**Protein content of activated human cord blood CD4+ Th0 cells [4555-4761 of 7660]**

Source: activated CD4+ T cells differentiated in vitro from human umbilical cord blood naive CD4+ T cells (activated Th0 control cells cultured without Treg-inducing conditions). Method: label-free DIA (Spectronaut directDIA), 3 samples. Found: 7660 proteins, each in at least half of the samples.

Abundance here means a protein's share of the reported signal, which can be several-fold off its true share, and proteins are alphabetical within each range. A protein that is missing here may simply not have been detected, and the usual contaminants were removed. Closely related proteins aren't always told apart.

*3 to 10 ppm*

| gene name | description |
| --- | --- |
| ABCD4 | Lysosomal cobalamin transporter ABCD4 |
| ADAM17 | Disintegrin and metalloproteinase domain-containing protein 17 |
| AGPAT2 | 1-acyl-sn-glycerol-3-phosphate acyltransferase beta |
| AK6 | Adenylate kinase isoenzyme 6 |
| AKAP11 | A-kinase anchor protein 11 |
| AKAP13 | A-kinase anchor protein 13 |
| APOBEC3G | DNA dC->dU-editing enzyme APOBEC-3G |
| APPL1 | DCC-interacting protein 13-alpha |
| ARL10 | ADP-ribosylation factor-like protein 10 |
| ARV1 | Protein ARV1 |
| ATXN2 | Ataxin-2 |
| B4GALT3 | Beta-1,4-galactosyltransferase 3 |
| BHLHE40 | Class E basic helix-loop-helix protein 40 |
| BICD2 | Protein bicaudal D homolog 2 |
| BRMS1 | Breast cancer metastasis-suppressor 1 |
| C15orf61 | Uncharacterized protein C15orf61 |
| C18orf21 | UPF0711 protein C18orf21 |
| CABIN1 | Calcineurin-binding protein cabin-1 |
| CATSPERG | Cation channel sperm-associated auxiliary subunit gamma |
| CC2D1A | Coiled-coil and C2 domain-containing protein 1A |
| CCNA2 | Cyclin-A2 |
| CD84 | SLAM family member 5 |
| CD96 | T-cell surface protein tactile |
| CDCA3 | Cell division cycle-associated protein 3 |
| CEBPB | CCAAT/enhancer-binding protein beta |
| CENPL | Centromere protein L |
| CENPP | Centromere protein P |
| CEP192 | Centrosomal protein of 192 kDa |
| CHMP5 | Charged multivesicular body protein 5 |
| CHPF2 | Chondroitin sulfate glucuronyltransferase |
| CHSY1 | Chondroitin sulfate synthase 1 |
| CIAO2A | Cytosolic iron-sulfur assembly component 2A |
| CKS1B | Cyclin-dependent kinases regulatory subunit 1 |
| CLN8 | Protein CLN8 |
| CNPY4 | Protein canopy homolog 4 |
| COG6 | Conserved oligomeric Golgi complex subunit 6 |
| COG7 | Conserved oligomeric Golgi complex subunit 7 |
| COG8 | Conserved oligomeric Golgi complex subunit 8 |
| COMMD4 | COMM domain-containing protein 4 |
| CORO1B | Coronin-1B |
| COX19 | Cytochrome c oxidase assembly protein COX19 |
| CPS1 | Carbamoyl-phosphate synthase [ammonia], mitochondrial |
| CROCC | Rootletin |
| CSGALNACT2 | Chondroitin sulfate N-acetylgalactosaminyltransferase 2 |
| CTSA | Lysosomal protective protein |
| CXorf38 | Uncharacterized protein CXorf38 |
| DAAM1 | Disheveled-associated activator of morphogenesis 1 |
| DGKZ | Diacylglycerol kinase zeta |
| DHX29 | ATP-dependent RNA helicase DHX29 |
| DNAAF5 | Dynein axonemal assembly factor 5 |
| DNAJB2 | DnaJ homolog subfamily B member 2 |
| DOT1L | Histone-lysine N-methyltransferase, H3 lysine-79 specific |
| DPP3 | Dipeptidyl peptidase 3 |
| EBI3 | Interleukin-27 subunit beta |
| ECHDC2 | Enoyl-CoA hydratase domain-containing protein 2, mitochondrial |
| ECT2 | Protein ECT2 |
| EGR1 | Early growth response protein 1 |
| ELAPOR1 | Endosome/lysosome-associated apoptosis and autophagy regulator 1 |
| ELOA | Elongin-A |
| ERCC4 | DNA repair endonuclease XPF |
| FAM120C | Constitutive coactivator of PPAR-gamma-like protein 2 |
| FAM50B | Protein FAM50B |
| FBXL6 | F-box/LRR-repeat protein 6 |
| FCHO1 | F-BAR domain only protein 1 |
| FLVCR1 | Choline/ethanolamine transporter FLVCR1 |
| FOCAD | Focadhesin |
| FOXO1 | Forkhead box protein O1 |
| GABARAPL2 | Gamma-aminobutyric acid receptor-associated protein-like 2 |
| GIPC1 | PDZ domain-containing protein GIPC1 |
| GNB4 | Guanine nucleotide-binding protein subunit beta-4 |
| GOLIM4 | Golgi integral membrane protein 4 |
| GPA33 | Cell surface A33 antigen |
| GPD1L | Glycerol-3-phosphate dehydrogenase 1-like protein |
| GTF2F2 | General transcription factor IIF subunit 2 |
| HASPIN | Serine/threonine-protein kinase haspin |
| HMBOX1 | Homeobox-containing protein 1 |
| HMGXB4 | HMG domain-containing protein 4 |
| ICAM2 | Intercellular adhesion molecule 2 |
| IQSEC1 | IQ motif and SEC7 domain-containing protein 1 |
| IRGQ | Immunity-related GTPase family Q protein |
| JADE1 | Protein Jade-1 |
| JMJD6 | Bifunctional arginine demethylase and lysyl-hydroxylase JMJD6 |
| KCT2 | Keratinocyte-associated transmembrane protein 2 |
| KDM5B | Lysine-specific demethylase 5B |
| KIAA1671 | Uncharacterized protein KIAA1671 |
| KLF13 | Krueppel-like factor 13 |
| LIMD2 | LIM domain-containing protein 2 |
| LLGL1 | Lethal(2) giant larvae protein homolog 1 |
| LPGAT1 | Acyl-CoA:lysophosphatidylglycerol acyltransferase 1 |
| LRP8 | Low-density lipoprotein receptor-related protein 8 |
| LYSMD2 | LysM and putative peptidoglycan-binding domain-containing protein 2 |
| MACROH2A2 | Core histone macro-H2A.2 |
| MAD1L1 | Mitotic spindle assembly checkpoint protein MAD1 |
| MAPK3 | Mitogen-activated protein kinase 3 |
| MDFIC | MyoD family inhibitor domain-containing protein |
| MED27 | Mediator of RNA polymerase II transcription subunit 27 |
| MMS22L | Protein MMS22-like |
| MPST | 3-mercaptopyruvate sulfurtransferase |
| MRC1 | Macrophage mannose receptor 1 |
| MSRA | Mitochondrial peptide methionine sulfoxide reductase |
| N4BP2L2 | NEDD4-binding protein 2-like 2 |
| NAA25 | N-alpha-acetyltransferase 25, NatB auxiliary subunit |
| NAAA | N-acylethanolamine-hydrolyzing acid amidase |
| NCAPH2 | Condensin-2 complex subunit H2 |
| NCOR2 | Nuclear receptor corepressor 2 |
| NDRG1 | Protein NDRG1 |
| NEK7 | Serine/threonine-protein kinase Nek7 |
| NEK9 | Serine/threonine-protein kinase Nek9 |
| NFYA | Nuclear transcription factor Y subunit alpha |
| NGRN | Neugrin |
| NIT1 | Deaminated glutathione amidase |
| OTUD6B | Deubiquitinase OTUD6B |
| PAAF1 | Proteasomal ATPase-associated factor 1 |
| PACS1 | Phosphofurin acidic cluster sorting protein 1 |
| PAFAH2 | Platelet-activating factor acetylhydrolase 2, cytoplasmic |
| PANX1 | Pannexin-1 |
| PBK | Lymphokine-activated killer T-cell-originated protein kinase |
| PBX2 | Pre-B-cell leukemia transcription factor 2 |
| PCGF1 | Polycomb group RING finger protein 1 |
| PEX19 | Peroxisomal biogenesis factor 19 |
| PIGBOS1 | Protein PIGBOS1 |
| PIGX | GPI alpha-1,4-mannosyltransferase I, stabilizing subunit |
| PIK3R4 | Phosphoinositide 3-kinase regulatory subunit 4 |
| PLCH1 | 1-phosphatidylinositol 4,5-bisphosphate phosphodiesterase eta-1 |
| PLEKHF1 | Pleckstrin homology domain-containing family F member 1 |
| PLPP1 | Phospholipid phosphatase 1 |
| POGLUT2 | Protein O-glucosyltransferase 2 |
| POGLUT3 | Protein O-glucosyltransferase 3 |
| POLR3A | DNA-directed RNA polymerase III subunit RPC1 |
| PPME1 | Protein phosphatase methylesterase 1 |
| PPP4C | Serine/threonine-protein phosphatase 4 catalytic subunit |
| PRKAR1B | cAMP-dependent protein kinase type I-beta regulatory subunit |
| PSMG2 | Proteasome assembly chaperone 2 |
| PVR | Poliovirus receptor |
| PWWP3A | PWWP domain-containing DNA repair factor 3A |
| QTRT2 | Queuine tRNA-ribosyltransferase accessory subunit 2 |
| RAB12 | Ras-related protein Rab-12 |
| RAF1 | RAF proto-oncogene serine/threonine-protein kinase |
| RBM23 | Probable RNA-binding protein 23 |
| RCOR3 | REST corepressor 3 |
| RNF167 | E3 ubiquitin-protein ligase RNF167 |
| RP9 | Retinitis pigmentosa 9 protein |
| RPP25 | Ribonuclease P protein subunit p25 |
| RPP40 | Ribonuclease P protein subunit p40 |
| RPUSD4 | Pseudouridylate synthase RPUSD4, mitochondrial |
| RSBN1 | Lysine-specific demethylase 9 |
| RTTN | Rotatin |
| S100PBP | S100P-binding protein |
| SCARB2 | Lysosome membrane protein 2 |
| SEC24A | Protein transport protein Sec24A |
| SELPLG | P-selectin glycoprotein ligand 1 |
| SEPHS1 | Selenide, water dikinase 1 |
| SH3GLB2 | Endophilin-B2 |
| SHCBP1 | SHC SH2 domain-binding protein 1 |
| SIRT1 | NAD-dependent protein deacetylase sirtuin-1 |
| SKIC3 | Superkiller complex protein 3 |
| SLC12A6 | Solute carrier family 12 member 6 |
| SLC17A5 | Sialin |
| SLC25A51 | Mitochondrial nicotinamide adenine dinucleotide transporter SLC25A51 |
| SLC31A1 | High affinity copper uptake protein 1 |
| SLC38A10 | Solute carrier family 38 member 10 |
| SLX4 | Structure-specific endonuclease subunit SLX4 |
| SMDT1 | Essential MCU regulator, mitochondrial |
| SNX12 | Sorting nexin-12 |
| SP2 | Transcription factor Sp2 |
| SPAST | Spastin |
| SPATA20 | Spermatogenesis-associated protein 20 |
| SPDL1 | Protein Spindly |
| SRP19 | Signal recognition particle 19 kDa protein |
| ST3GAL2 | CMP-N-acetylneuraminate-beta-galactosamide-alpha-2,3-sialyltransferase 2 |
| ST3GAL4 | CMP-N-acetylneuraminate-beta-galactosamide-alpha-2,3-sialyltransferase 4 |
| TBXAS1 | Thromboxane-A synthase |
| TELO2 | Telomere length regulation protein TEL2 homolog |
| TKFC | Triokinase/FMN cyclase |
| TMEM161B | Transmembrane protein 161B |
| TMEM94 | Transmembrane protein 94 |
| TNPO2 | Transportin-2 |
| TRADD | Tumor necrosis factor receptor type 1-associated DEATH domain protein |
| TRANK1 | TPR and ankyrin repeat-containing protein 1 |
| TRAV29DV5 | T cell receptor alpha variable 29/delta variable 5 |
| TRIM33 | E3 ubiquitin-protein ligase TRIM33 |
| TRMT1L | tRNA (guanine(27)-N(2))-dimethyltransferase |
| TRMU | Mitochondrial tRNA-specific 2-thiouridylase 1 |
| TSG101 | Tumor susceptibility gene 101 protein |
| TTC4 | Tetratricopeptide repeat protein 4 |
| TUSC3 | Dolichyl-diphosphooligosaccharide--protein glycosyltransferase subunit TUSC3 |
| TUT7 | Terminal uridylyltransferase 7 |
| UBA7 | Ubiquitin-like modifier-activating enzyme 7 |
| UBE2R2 | Ubiquitin-conjugating enzyme E2 R2 |
| UBE2T | Ubiquitin-conjugating enzyme E2 T |
| UBR7 | Putative E3 ubiquitin-protein ligase UBR7 |
| UNC119B | Protein unc-119 homolog B |
| USP4 | Ubiquitin carboxyl-terminal hydrolase 4 |
| VSIR | V-type immunoglobulin domain-containing suppressor of T-cell activation |
| WASHC4 | WASH complex subunit 4 |
| WDR24 | GATOR2 complex protein WDR24 |
| WDR26 | WD repeat-containing protein 26 |
| WEE1 | Wee1-like protein kinase |
| WNK1 | Serine/threonine-protein kinase WNK1 |
| WWOX | WW domain-containing oxidoreductase |
| ZBTB21 | Zinc finger and BTB domain-containing protein 21 |
| ZC3H7A | Zinc finger CCCH domain-containing protein 7A |
| ZMAT5 | Zinc finger matrin-type protein 5 |
| ZNF267 | Zinc finger protein 267 |
| ZNF280D | Zinc finger protein 280D |
| ZNF521 | Zinc finger protein 521 |
| ZNF813 | Zinc finger protein 813 |